# rplI (Large ribosomal subunit protein bL9) in Flavobacterium johnsoniae

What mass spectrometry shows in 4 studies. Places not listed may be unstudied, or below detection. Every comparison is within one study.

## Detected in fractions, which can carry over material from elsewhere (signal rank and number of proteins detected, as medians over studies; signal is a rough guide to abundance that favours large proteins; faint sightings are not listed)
- cultured cells, membranes; rank 2 of 1600 (1 study)
- cultured cells, 50S ribosomal subunits; rank 9 of 80 (1 study)
- cultured cells, 70S ribosomes; rank 21 of 81 (1 study)
- cultured cells, outer membrane; rank 110 of 1800 (1 study)
- cultured cells, soluble fraction; rank 450 of 2400 (1 study)